## Deoxypentose phosphate

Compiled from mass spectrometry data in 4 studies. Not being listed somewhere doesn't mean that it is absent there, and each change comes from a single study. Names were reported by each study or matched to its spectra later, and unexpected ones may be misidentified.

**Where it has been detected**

- larva (Danio rerio)  1 study
- HOG cells (Homo sapiens)  1 study
- neutrophils (Homo sapiens)  1 study
- adult female worms (Schistosoma mansoni)  1 study